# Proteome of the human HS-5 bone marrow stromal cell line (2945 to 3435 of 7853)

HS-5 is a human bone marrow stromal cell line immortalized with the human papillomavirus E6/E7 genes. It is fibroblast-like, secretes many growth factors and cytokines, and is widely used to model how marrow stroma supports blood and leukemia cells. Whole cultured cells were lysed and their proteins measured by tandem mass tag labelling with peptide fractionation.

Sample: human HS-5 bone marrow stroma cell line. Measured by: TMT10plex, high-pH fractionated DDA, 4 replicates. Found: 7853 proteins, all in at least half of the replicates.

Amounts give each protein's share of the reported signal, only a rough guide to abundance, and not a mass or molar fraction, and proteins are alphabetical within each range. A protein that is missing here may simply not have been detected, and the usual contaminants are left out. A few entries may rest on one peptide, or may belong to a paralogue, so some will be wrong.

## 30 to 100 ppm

| Gene | Accession |
| --- | --- |
| A8MT02 | A8MT02 |
| AAAS | Q9NRG9 |
| ABCC4 | O15439 |
| ABI1 | A0A0A0MRT6 |
| ABRAXAS2 | Q15018 |
| ACADSB | P45954 |
| ACOX3 | O15254 |
| ACP1 | P24666 |
| ACY1 | Q03154 |
| ADCY7 | P51828 |
| ADGRL2 | B1ALU1 |
| AFG2B | Q9BVQ7 |
| AKAP17A | Q02040 |
| AKT1S1 | Q96B36 |
| ALAD | P13716 |
| ALG1 | Q9BT22 |
| ALG5 | Q9Y673 |
| ANAPC4 | Q9UJX5 |
| ANK2 | H0Y931 |
| ANKRD28 | O15084 |
| ANKRD52 | Q8NB46 |
| ANP32E | Q9BTT0 |
| ANTXR1 | Q9H6X2 |
| AP3S1 | Q92572 |
| APOO | H7C1U8 |
| ARHGAP21 | Q5T5U3 |
| ARHGEF11 | O15085 |
| ARHGEF17 | Q96PE2 |
| ARL6IP4 | F5GYV5 |
| ARMC9 | Q7Z3E5 |
| ARMCX3 | Q9UH62 |
| ARPC5L | Q9BPX5 |
| ASAP2 | O43150 |
| ASNA1 | A0A087WXS7 |
| ASNS | P08243 |
| ATAD2 | Q6PL18 |
| ATE1 | F5GXE4 |
| ATP13A3 | Q9H7F0 |
| ATP5F1E | P56381 |
| ATP5MC1 | D6R9H7 |
| ATP6V0C | H3BNI4 |
| ATP6V1F | Q16864 |
| AVL9 | Q8NBF6 |
| B4GALT4 | C9J3R8 |
| BABAM1 | Q9NWV8 |
| BAG5 | Q9UL15 |
| BCCIP | Q9P287 |
| BCS1L | Q9Y276 |
| BECN1 | Q14457 |
| BMP2K | Q9NSY1 |
| BOLA2 | Q9H3K6 |
| BRD2 | A0A0G2JK44 |
| BTF3L4 | Q96K17 |
| BUB1B | O60566 |
| C15orf38-AP3S2 | A0A0A6YYH1 |
| CA13 | Q8N1Q1 |
| CAMK2G | Q13555 |
| CAMSAP1 | Q5T5Y3 |
| CAPN7 | Q9Y6W3 |
| CASP8 | Q14790 |
| CCDC90B | E9PKQ5 |
| CCNB1 | E9PC90 |
| CD276 | A0A0C4DGH0 |
| CD55 | B1AP13 |
| CDC23 | Q9UJX2 |
| CDH13 | A0A0A0MTR1 |
| CDK5RAP2 | Q96SN8 |
| CDK6 | Q00534 |
| CDK7 | P50613 |
| CDK9 | P50750 |
| CDYL | Q9Y232 |
| CEP135 | Q66GS9 |
| CEP192 | Q8TEP8 |
| CETN2 | P41208 |
| CHAF1A | Q13111 |
| CHD2 | O14647 |
| CHD6 | Q8TD26 |
| CHM | P24386 |
| CHML | P26374 |
| CHMP3 | Q9Y3E7 |
| CHMP4B | Q9H444 |
| CIAO1 | O76071 |
| CISD3 | P0C7P0 |
| CLPP | Q16740 |
| CMBL | Q96DG6 |
| COBLL1 | A0A0D9SG04 |
| COG7 | P83436 |
| COG8 | Q96MW5 |
| COMMD3 | R4GMX3 |
| COPS7A | Q9UBW8 |
| COPZ2 | Q9P299 |
| COX7B | P24311 |
| CPNE8 | Q86YQ8 |
| CRELD1 | Q96HD1 |
| CRYZL1 | A6NMA8 |
| CTBS | Q01459 |
| CTPS2 | Q9NRF8 |
| CTSS | P25774 |
| CWF19L1 | Q69YN2 |
| CWF19L2 | Q2TBE0 |
| DAZAP1 | K7EK33 |
| DCTN5 | Q9BTE1 |
| DCUN1D1 | Q96GG9 |
| DDRGK1 | Q96HY6 |
| DDX20 | Q9UHI6 |
| DDX49 | Q9Y6V7 |
| DENR | F8VVL1 |
| DHRS7B | A0A0C4DGQ8 |
| DIABLO | A0A024RBT2 |
| DMXL1 | Q9Y485 |
| DNPEP | B9ZVU2 |
| DOCK2 | Q92608 |
| DOCK4 | H0Y599 |
| DPF2 | Q92785 |
| DPH5 | A0A087WXP7 |
| DUS3L | Q96G46 |
| DUSP3 | P51452 |
| DYM | Q7RTS9 |
| ECE1 | B4DKB2 |
| EDC3 | Q96F86 |
| EDIL3 | O43854 |
| EED | O75530 |
| EEF1E1 | O43324 |
| EGLN1 | Q9GZT9 |
| EHMT2 | A0A0G2JIS2 |
| EIF3K | K7ERF1 |
| ELP3 | Q9H9T3 |
| EMC3 | Q9P0I2 |
| EMC7 | H0YDT8 |
| EMG1 | Q92979 |
| EMILIN1 | Q9Y6C2 |
| EML2 | K7EIK7 |
| ENY2 | Q9NPA8 |
| EOGT | Q5NDL2 |
| EPB41L3 | Q9Y2J2 |
| EPHA5 | B7ZKJ3 |
| EPS8L2 | Q9H6S3 |
| ERMP1 | Q7Z2K6 |
| EXOG | Q9Y2C4 |
| EXOSC4 | Q9NPD3 |
| F5H5P2 | F5H5P2 |
| F8W031 | F8W031 |
| FAM136A | E7EQY1 |
| FAM65A | A0A0A0MTL6 |
| FANCD2 | Q9BXW9 |
| FARS2 | O95363 |
| FASTKD2 | Q9NYY8 |
| FBXO22 | Q8NEZ5 |
| FBXO38 | Q6PIJ6 |
| FER | P16591 |
| FHL1 | Q13642 |
| FIBP | E9PSD3 |
| FILIP1L | Q4L180 |
| FNBP1L | Q5T0N5 |
| FOXRED1 | Q96CU9 |
| FRMD6 | Q96NE9 |
| FTH1 | P02794 |
| FUCA2 | Q9BTY2 |
| GABARAP | H6UMI1 |
| GABPA | Q06546 |
| GALE | Q14376 |
| GALK2 | B7ZAX5 |
| GGA3 | Q9NZ52 |
| GIT1 | Q9Y2X7 |
| GJA1 | P17302 |
| GLA | P06280 |
| GLUL | P15104 |
| GLYR1 | Q49A26 |
| GMPPA | Q96IJ6 |
| GNAI3 | P08754 |
| GNB4 | Q9HAV0 |
| GNG12 | Q9UBI6 |
| GPAA1 | O43292 |
| GPAT4 | Q86UL3 |
| GPR108 | Q9NPR9 |
| GPX1 | A0A087WUQ6 |
| GTF2B | Q00403 |
| GTF3C5 | Q9Y5Q8 |
| GUSB | P08236 |
| HACD2 | Q6Y1H2 |
| HAGH | Q16775 |
| HAUS6 | Q7Z4H7 |
| HDAC7 | J3KPH8 |
| HDGFRP3 | A0A024R216 |
| HECTD3 | Q5T447 |
| HELZ2 | Q9BYK8 |
| HERC1 | Q15751 |
| HIBADH | P31937 |
| HIRIP3 | Q9BW71 |
| HMGN5 | P82970 |
| HOMER3 | Q9NSC5 |
| HPF1 | Q9NWY4 |
| HSPA4L | O95757 |
| HTATIP2 | Q9BUP3 |
| ICAM1 | P05362 |
| IFI35 | P80217 |
| IFIT1 | P09914 |
| IKBKG | C9J2V2 |
| IL1RN | P18510 |
| IMPACT | Q9P2X3 |
| INA | Q16352 |
| INTS11 | Q5TA45 |
| INTS3 | Q68E01 |
| IRAK4 | Q9NWZ3 |
| ISCU | Q9H1K1 |
| ISG15 | P05161 |
| ITGA4 | P13612 |
| ITGB3 | P05106 |
| ITPR2 | Q14571 |
| ITPRIP | Q8IWB1 |
| JMJD6 | B2WTI3 |
| KCTD10 | Q9H3F6 |
| KCTD3 | Q9Y597 |
| KDM2A | I3VM54 |
| KIAA2013 | Q8IYS2 |
| KIF13A | Q9H1H9 |
| KIF1C | O43896 |
| KMT2A | Q03164 |
| KNL1 | Q8NG31 |
| KPNA4 | O00629 |
| LAMP2 | P13473 |
| LAMTOR3 | Q9UHA4 |
| LARP4B | Q92615 |
| LCLAT1 | Q6UWP7 |
| LONP2 | Q86WA8 |
| LPIN1 | Q14693 |
| LTV1 | Q96GA3 |
| MALT1 | Q9UDY8 |
| MAN1A2 | O60476 |
| MAN2C1 | Q9NTJ4 |
| MANF | A8K878 |
| MAP2K4 | P45985 |
| MAP3K7 | O43318 |
| MAP7D3 | Q8IWC1 |
| MAPKAPK2 | P49137 |
| MAPKAPK3 | Q16644 |
| MCAT | Q8IVS2 |
| MCU | Q8NE86 |
| MED16 | Q9Y2X0 |
| MED20 | Q9H944 |
| MED23 | Q9ULK4 |
| MEMO1 | Q9Y316 |
| MEPCE | Q7L2J0 |
| MGAT5 | Q09328 |
| MGLL | A0A0C4DFN3 |
| MGST3 | O14880 |
| MIB1 | Q86YT6 |
| MIER1 | Q8N108 |
| MINK1 | Q8N4C8 |
| MLKL | Q8NB16 |
| MOB3A | Q96BX8 |
| MORC3 | Q14149 |
| MORF4L2 | Q15014 |
| MPZL1 | O95297 |
| MRPL16 | Q9NX20 |
| MRPL21 | Q7Z2W9 |
| MRPL27 | D6RAN8 |
| MRPL28 | A2IDC6 |
| MRPL47 | Q9HD33 |
| MRPL48 | Q96GC5 |
| MRPS12 | O15235 |
| MRPS15 | P82914 |
| MRPS18A | Q5QPA5 |
| MRPS25 | P82663 |
| MRPS6 | P82932 |
| MXRA8 | Q9BRK3 |
| MYL12A | J3QRS3 |
| NACC1 | Q96RE7 |
| NAGLU | P54802 |
| NAV3 | Q8IVL0 |
| NCAPD3 | P42695 |
| NCOR1 | O75376 |
| NDUFA1 | O15239 |
| NDUFA13 | B4DEZ3 |
| NDUFA4 | O00483 |
| NDUFB10 | O96000 |
| NDUFC2 | O95298 |
| NDUFS8 | E9PPW7 |
| NECTIN3 | Q9NQS3 |
| NEK7 | Q8TDX7 |
| NELFB | Q8WX92 |
| NELFCD | H0UI80 |
| NELFE | P18615 |
| NEPRO | Q6NW34 |
| NFIC | P08651 |
| NHERF2 | Q15599 |
| NIFK | Q9BYG3 |
| NIP7 | Q9Y221 |
| NIPSNAP1 | Q9BPW8 |
| NIT1 | Q86X76 |
| NOA1 | Q8NC60 |
| NOL8 | Q76FK4 |
| NOSIP | A0A075B6F9 |
| NRP2 | O60462 |
| NSD3 | Q9BZ95 |
| NTMT1 | Q9BV86 |
| NVL | O15381 |
| OGFOD1 | A0A0A0MTR2 |
| OSGEP | Q9NPF4 |
| P3H4 | Q92791 |
| PAK4 | O96013 |
| PATL1 | Q86TB9 |
| PAXX | Q9BUH6 |
| PCCA | P05165 |
| PDCD10 | C9J5C3 |
| PDCD4 | Q53EL6 |
| PDCL3 | Q9H2J4 |
| PDE6D | O43924 |
| PDGFRB | P09619 |
| PDLIM2 | B3KPU0 |
| PFDN5 | Q99471 |
| PHAX | Q9H814 |
| PHF14 | O94880 |
| PHF5A | Q7RTV0 |
| PHF8 | H0Y3N9 |
| PHKA1 | P46020 |
| PHKA2 | P46019 |
| PHPT1 | Q9NRX4 |
| PIK3R1 | P27986 |
| PIKFYVE | Q9Y2I7 |
| PLEKHM2 | Q8IWE5 |
| PLGRKT | Q9HBL7 |
| PLK1 | P53350 |
| PNO1 | Q9NRX1 |
| PNPO | Q9NVS9 |
| PODXL | O00592 |
| POFUT1 | Q9H488 |
| POLDIP3 | F6VRR5 |
| POLR1C | O15160 |
| POLR3B | Q9NW08 |
| PPAN | A0A0A6YYI3 |
| PPCS | Q9HAB8 |
| PPIH | O43447 |
| PPIL1 | Q9Y3C6 |
| PPIL3 | Q9H2H8 |
| PPP1CA | P62136 |
| PPP1R12C | Q9BZL4 |
| PPP1R8 | Q12972 |
| PPP4R3A | Q6IN85 |
| PRC1 | O43663 |
| PRDX5 | P30044 |
| PRIM2 | P49643 |
| PRNP | A2A2V1 |
| PUM2 | A0A0A0MR59 |
| QRSL1 | Q9H0R6 |
| QSOX1 | O00391 |
| RAB12 | Q6IQ22 |
| RAB23 | Q9ULC3 |
| RAB27B | O00194 |
| RAB5A | P20339 |
| RAB8B | Q92930 |
| RAD18 | Q9NS91 |
| RAD23A | P54725 |
| RALBP1 | Q15311 |
| RAP1B | E7ESV4 |
| RAVER1 | A0A087WZ13 |
| RBBP4 | Q09028 |
| RBM6 | P78332 |
| RBMS2 | F8W1T6 |
| RBPJ | Q06330 |
| REXO4 | Q9GZR2 |
| RIOK3 | B4E1Q4 |
| RNF114 | Q9Y508 |
| RPA2 | P15927 |
| RPAP1 | Q9BWH6 |
| RPL22L1 | C9JYQ9 |
| RPL26 | P61254 |
| RPL37A | P61513 |
| RPL7L1 | Q6DKI1 |
| RPRD1B | Q9NQG5 |
| RPTOR | Q8N122 |
| RRAGA | Q7L523 |
| RRM2B | Q7LG56 |
| RRP7A | Q9Y3A4 |
| RTN4IP1 | Q8WWV3 |
| RWDD1 | E5RGQ3 |
| SAR1B | Q9Y6B6 |
| SCAF8 | Q9UPN6 |
| SCAMP2 | O15127 |
| SCRN2 | J3QL71 |
| SEC11A | H0YNG3 |
| SEC61B | P60468 |
| SEMG1 | P04279 |
| SERF2 | P84101 |
| SETX | Q7Z333 |
| SF3B6 | Q9Y3B4 |
| SFSWAP | Q12872 |
| SH3D19 | A0A0U1RQE4 |
| SHOC2 | Q9UQ13 |
| SIAE | Q9HAT2 |
| SIRT1 | Q96EB6 |
| SLC30A1 | Q9Y6M5 |
| SLC30A9 | Q6PML9 |
| SLC39A14 | Q15043 |
| SLC4A1AP | Q9BWU0 |
| SLC7A11 | Q9UPY5 |
| SLIRP | Q9GZT3 |
| SLMAP | Q14BN4 |
| SMAD4 | K7EIU8 |
| SMC6 | Q96SB8 |
| SMYD5 | Q6GMV2 |
| SNF8 | Q96H20 |
| SNIP1 | Q8TAD8 |
| SNUPN | H3BUB4 |
| SNX8 | Q9Y5X2 |
| SORBS3 | O60504 |
| SOS1 | G5E9C8 |
| SP1 | P08047 |
| SPRYD4 | Q8WW59 |
| SRPK2 | P78362 |
| SRXN1 | Q9BYN0 |
| SSR4 | P51571 |
| SSX1 | Q16384 |
| STARD13 | Q9Y3M8 |
| STAU2 | Q9NUL3 |
| STRIP1 | Q5VSL9 |
| STRN4 | F5GYK2 |
| STX16 | O14662 |
| STX18 | D6RF48 |
| STX2 | P32856 |
| STXBP5 | Q5T5C0 |
| SYNPO | Q8N3V7 |
| TBC1D4 | O60343 |
| TBCK | Q8TEA7 |
| TBL1XR1 | Q9BZK7 |
| TCEAL4 | Q96EI5 |
| TCP11L1 | E9PJ55 |
| TELO2 | Q9Y4R8 |
| TES | Q9UGI8 |
| TFB2M | Q9H5Q4 |
| TGFBRAP1 | Q8WUH2 |
| TGS1 | Q96RS0 |
| THADA | Q6YHU6 |
| THAP12 | O43422 |
| THOC5 | Q13769 |
| TIGAR | Q9NQ88 |
| TIMM10 | P62072 |
| TIMM21 | Q9BVV7 |
| TKFC | A0A087WUL0 |
| TMA16 | H0Y9X1 |
| TMCO1 | Q9UM00 |
| TMEM120A | A0A024R4K9 |
| TNFAIP2 | Q03169 |
| TRAF2 | Q12933 |
| TRAPPC11 | Q7Z392 |
| TRAPPC3 | A0A087WWM0 |
| TRAPPC4 | Q9Y296 |
| TRIM26 | Q12899 |
| TRIM59-IFT80 | H3BRJ5 |
| TRIP4 | Q15650 |
| TRMT61A | Q96FX7 |
| TSC1 | Q92574 |
| TTC17 | Q96AE7 |
| TTC4 | O95801 |
| TTI1 | O43156 |
| TTYH3 | Q9C0H2 |
| TXNIP | Q9H3M7 |
| UBA52 | M0R2S1 |
| UBA7 | P41226 |
| UBE2Q1 | Q7Z7E8 |
| UBL5 | Q9BZL1 |
| UBR7 | Q8N806 |
| UHRF2 | Q96PU4 |
| URGCP | Q8TCY9 |
| USP11 | G5E9A6 |
| USP25 | Q9UHP3 |
| USP33 | Q8TEY7 |
| VAT1L | Q9HCJ6 |
| VCAN | P13611 |
| VPS13A | Q96RL7 |
| VPS41 | P49754 |
| VPS51 | Q9UID3 |
| VPS8 | C9JJN9 |
| VTI1B | Q9UEU0 |
| WASHC2A | Q641Q2 |
| WBP2 | A6NG10 |
| WDR74 | Q6RFH5 |
| WIPI1 | Q5MNZ9 |
| WIPI2 | Q9Y4P8 |
| WLS | Q5T9L3 |
| WTAP | Q15007 |
| XPC | Q01831 |
| ZDHHC13 | Q8IUH4 |
| ZFYVE1 | G3V5N8 |
| ZHX3 | Q9H4I2 |
| ZMAT2 | Q96NC0 |
| ZMYND11 | B7Z2J6 |
| ZNF207 | J3QRS9 |
| ZNF330 | Q9Y3S2 |
| ZNF512 | G3XAG1 |
| ZWILCH | Q9H900 |